== Mitochondrial ribosomal protein S17 (Mrps17) in Rattus norvegicus ==

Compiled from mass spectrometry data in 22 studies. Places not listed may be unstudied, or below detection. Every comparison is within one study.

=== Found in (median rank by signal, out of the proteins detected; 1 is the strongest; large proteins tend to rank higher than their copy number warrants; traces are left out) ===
  kidney tubules  #1200 of 5900 (1 study)
  glomerulus  #1400 of 6200 (1 study)
  INS-1E cells  #2600 of 10000 (1 study)
  atrial cardiomyocytes  #1800 of 4400 (1 study)
  left ventricle  #2200 of 5400 (1 study)
  heart  #2100 of 4400 (3 studies, 1400 to 3100)
  heart left ventricle  #1800 of 3300 (1 study)
  right ventricle  #2300 of 5300 (1 study)
  right atrium  #2600 of 5700 (1 study)
  submandibular gland  #2300 of 4700 (1 study)
  left atrium  #2700 of 5600 (1 study)
  NR8383 cells  #2800 of 6000 (1 study)
  bone marrow mesenchymal stromal cells  #3500 of 7300 (1 study)
  kidney  #3600 of 6500 (2 studies, 3400 to 3800)
  frontal cortex  #3600 of 6700 (1 study)
  hippocampus  #3700 of 6800 (2 studies, 2900 to 4400)
  INS-1 cells  #3300 of 5000 (1 study)
  cerebellar white matter  #3400 of 4900 (1 study)
  primitive heart tube  #4500 of 7100 (1 study)
  cultured neuronal cells  #4300 of 6300 (1 study)
  heart primordium  #4700 of 7200 (1 study)
  neurointermediate lobe of pituitary  #4800 of 7400 (2 studies, 4700 to 5000)

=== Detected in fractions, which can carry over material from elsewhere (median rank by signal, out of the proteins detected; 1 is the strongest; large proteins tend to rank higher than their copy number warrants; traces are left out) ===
  INS-1E cells, membranes  #1200 of 9300 (1 study)
  INS-1E cells, nucleus  #2200 of 9300 (1 study)

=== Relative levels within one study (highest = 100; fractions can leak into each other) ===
  fractions of INS-1E cells: membranes 100, nucleus 62, whole 39

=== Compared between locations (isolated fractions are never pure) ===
  Rattus norvegicus INS-1E cells; membrane fraction vs total lysate: 2.1× higher (n=3)